**3',5'-cyclic-AMP phosphodiesterase 4D (Pde4d), Mus musculus**

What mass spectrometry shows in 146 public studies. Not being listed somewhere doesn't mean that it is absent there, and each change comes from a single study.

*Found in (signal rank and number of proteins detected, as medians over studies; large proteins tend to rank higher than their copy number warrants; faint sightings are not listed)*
- reticulocytes | #620 of 2500 (1 study)
- pancreas | #1700 of 7900 (1 study)
- lens fiber cells | #980 of 2300 (1 study)
- prefrontal cortex | #1800 of 5600 (4 studies, 1700 to 2600)
- thalamus | #2500 of 8800 (1 study)
- primary neurons | #2600 of 9200 (1 study)
- olfactory bulb | #2000 of 5200 (2 studies, 1700 to 2300)
- cortical neurons | #2300 of 7000 (2 studies, 2100 to 2500)
- retina | #2300 of 6700 (4 studies, 2300 to 2600)
- cerebral cortex | #2300 of 6300 (11 studies, middle half 1600 to 2500)
- mast cells | #2300 of 6600 (1 study)
- cerebellum | #2400 of 6600 (5 studies, 2000 to 3300)
- motor cortex | #1300 of 2100 (1 study)
- striatum | #2400 of 6100 (6 studies, 1900 to 3300)
- lens | #1700 of 3200 (1 study)
- gastruloids | #2200 of 5000 (1 study)
- ventral tegmental area | #1900 of 3200 (1 study)
- cortex | #2200 of 4200 (1 study)
- hippocampus | #2400 of 5000 (25 studies, middle half 1900 to 2900)
- Purkinje cells | #1700 of 2600 (1 study)
- corpus callosum | #2400 of 5100 (2 studies, 2300 to 2600)
- C2C12 cells | #2900 of 7200 (1 study)
- brain | #2600 of 5800 (29 studies, middle half 1700 to 3000)
- dentate gyrus | #2400 of 4700 (1 study)
- mixed forebrain culture | #2000 of 3300 (1 study)
- hypothalamus | #3100 of 7100 (3 studies, 3000 to 4000)
- bEnd.3 cells | #2800 of 5600 (1 study)
- fibroblasts | #3400 of 7900 (1 study)
- colon (Mus musculus with Citrobacter rodentium) | #2700 of 4700 (1 study)
- quadriceps muscle | #2700 of 4700 (2 studies, 1900 to 3400)
- brainstem | #2300 of 3300 (1 study)
- cultured hippocampal neurons | #2600 of 4400 (1 study)
- skeletal muscle | #3400 of 6600 (2 studies, 2200 to 4600)
- heart | #3400 of 6500 (2 studies, 2000 to 4800)
- midbrain | #3000 of 5100 (1 study)
- preMegE bone marrow progenitors | #2900 of 4200 (1 study)
- embryonic fibroblasts | #4200 of 8200 (3 studies, 1900 to 5400)
- colon | #4300 of 8700 (2 studies, 3600 to 5000)
- adipose tissue | #3700 of 6500 (1 study)
- embryonic stem cells | #3600 of 6100 (2 studies, 2700 to 4600)
- blood progenitor cells | #4300 of 8300 (1 study)
- brown adipose tissue | #3800 of 6000 (3 studies, 2900 to 5300)
- diaphragm | #3900 of 6100 (1 study)
- muscle stem cells | #4100 of 6900 (1 study)
- large intestine | #4300 of 7300 (1 study)
- kidney | #5200 of 11000 (1 study)
- tenocytes | #4000 of 6200 (1 study)
- posterior presomitic mesoderm | #4500 of 7400 (1 study)
- stomach | #4400 of 7100 (1 study)
- hematopoietic progenitor cells | #4300 of 6600 (1 study)
- liver | #5400 of 11000 (1 study)
- neural retina | #4200 of 6200 (2 studies, 3500 to 4900)
- anterior presomitic mesoderm | #4700 of 7500 (1 study)
- somites | #4700 of 7500 (1 study)
- colon epithelial cells | #4800 of 7700 (1 study)
- subcutaneous adipose tissue | #5100 of 8700 (1 study)
- lung | #5000 of 8200 (4 studies, 4100 to 6000)
- hippocampal neurons | #5100 of 8000 (1 study)
- thoracic aorta | #5100 of 7900 (1 study)
- glomeruli | #5700 of 9700 (1 study)
- intestine | #5400 of 7800 (2 studies, 5300 to 5600)
- visceral adipose tissue | #5800 of 8700 (1 study)

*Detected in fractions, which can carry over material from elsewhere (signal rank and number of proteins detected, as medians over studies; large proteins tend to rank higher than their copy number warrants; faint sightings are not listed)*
- embryonic stem cells, chromatin | #1600 of 7900 (1 study)
- cerebral cortex, synaptoneurosomes | #2100 of 8600 (1 study)

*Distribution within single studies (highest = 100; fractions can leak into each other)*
- brain 100, kidney 43, liver 39
- brain 100, lung 37, skeletal muscle 35, stomach 34, down to heart 24
- dorsal spinal cord 100, dorsal root ganglion 19
- fractions of neural stem cells: cytosol 100, whole 51

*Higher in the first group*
- brain of C57BL/6J mice; 4 weeks vs 1 week of age: 1.6-fold (n=9)
- C2C12 mouse myoblast cells; Zbed6 knockout vs wild type: 1.9-fold
- CD8+ T cells from wild-type mice; Foxk1 knockout vs wild type, CD3/CD28 stimulation for 24 h: quantified only in KO 24 h (n=4)
- isolated glomeruli of mice; anti-THSD7A IgG vs control IgG, in wild-type mice: 1.6-fold (n=7)
- liver of mice; high-fat diet vs normal chow diet: 1.6-fold (n=8)
- RAW264.7-Dox-Cas9 mouse macrophage cells with Cas9 induced by doxycycline; Psmb7 knockout vs ROSA control knockout, both stimulated with LPS: 1.6-fold (n=3)
- subcutaneous white adipose tissue of male C57BL/6J mice; cold (5 °C) vs thermoneutral (30 °C), 3 weeks: 2.4-fold (n=5)

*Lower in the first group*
- FACS-sorted blood progenitor cells from mice; GATA-2 -77 enhancer mutant vs wild type: 1.9-fold (n=3)
- EpCAM+ colonic epithelial cells sorted from distal colon of C57BL/6 mice; wild-type C. rodentium-attached cells (6 dpi) vs uninfected: 1.5-fold (n=3)
- EpCAM+ colonic epithelial cells sorted from distal colon of C57BL/6 mice; CRM12 C. rodentium-attached cells (6 dpi) vs uninfected: 1.5-fold (n=3)
- mouse embryonic fibroblasts and early iPSC colonies during reprogramming with Yamanaka factors; CYLD-deficient vs wild-type, day 3 of reprogramming: 2.2-fold (n=3)
- mouse embryonic fibroblasts and early iPSC colonies during reprogramming with Yamanaka factors; CYLD-deficient vs wild-type, day 4 of reprogramming: 2.7-fold (n=3)
- intestinal epithelial cells isolated from the colon of mice; wild-type Citrobacter rodentium infection vs uninfected: 1.4-fold (n=2)
- liver of mice; CDAHFD vs regular chow: 1.6-fold (n=6)
- spleen of C57BL/6J mice; 4 weeks vs 1 week of age: 1.8-fold (n=10)

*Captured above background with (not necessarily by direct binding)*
- streptavidin pull-downs of APEX2-biotinylated proteins from the striatum of adult mice with Anxa1-Cre-targeted dopamine axons; Anxa1-Cre APEX2 pull-down vs Cre-negative control, Lrrk2 G2019S vehicle: quantified only in G2019S vehicle (n=3)

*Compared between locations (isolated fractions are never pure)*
- Mus musculus; dorsal spinal cord vs dorsal root ganglia: 5.1-fold higher (n=6)
- Mus musculus; kidney vs brain: 2.4-fold lower (n=2)
- Mus musculus; liver vs brain: 2.6-fold lower (n=2)
- mouse neural stem cells; nucleus vs whole cell input: quantified only in whole cell input (n=4)
- mouse neural stem cells; nucleus vs cytosol: quantified only in cytosol (n=4)

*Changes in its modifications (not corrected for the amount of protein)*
- S110 phosphorylation (Q01063): 3T3-L1 adipocytes differentiated in culture from fibroblasts; insulin stimulation vs no insulin, both untreated: 3.8-fold higher (n=4)
- S113 phosphorylation (Q01063): mouse 3T3-L1 adipocytes differentiated in culture; insulin (100 nM, 10 min) vs no insulin, in control cells: 3.5-fold higher (n=6)
- S113 phosphorylation (Q01063): mouse 3T3-L1 adipocytes differentiated in culture; insulin (100 nM, 10 min) vs no insulin, in TNF-treated cells: 4.2-fold higher (n=4)
- S113 phosphorylation (Q01063): mouse 3T3-L1 adipocytes differentiated in culture; insulin (100 nM, 10 min) vs no insulin, in MPQ-treated cells: 3.4-fold higher (n=4)
- S113 phosphorylation (Q01063): mouse 3T3-L1 adipocytes differentiated in culture; dexamethasone vs untreated, both insulin-stimulated: 2.6-fold lower (n=4)
- S129 phosphorylation (Q01063): quiescent primary lung fibroblasts from mice, grown to confluence in culture; 32 °C vs 37 °C, both in 350 mOsm/l medium: 1.7-fold lower (n=2)
- S136 phosphorylation (Q01063): mouse 3T3-L1 adipocytes differentiated in culture; dexamethasone vs untreated, both insulin-stimulated: 2.9-fold lower (n=4)
- S141 phosphorylation (Q01063): mouse 3T3-L1 adipocytes differentiated in culture; chronic insulin vs untreated, both insulin-stimulated: 1.9-fold higher (n=4)
- S141 phosphorylation (Q01063): ULK1/ULK2 double knockout mouse embryonic fibroblasts; HBSS starvation (1 h) vs fed DMEM, in ULK1-re-expressing cells: 1.5-fold higher (n=5)
- S141 phosphorylation (Q01063): quiescent primary lung fibroblasts from mice, grown to confluence in culture; 450 mOsm/l medium vs 350 mOsm/l control, both at 37 °C: 1.4-fold lower (n=2)
- S693 phosphorylation (Q01063): mouse 3T3-L1 adipocytes differentiated in culture; dexamethasone vs untreated, both insulin-stimulated: 2.3-fold lower (n=4)
- S693 phosphorylation (Q01063): mouse 3T3-L1 adipocytes differentiated in culture; dexamethasone vs untreated, both unstimulated: 2.4-fold lower (n=4)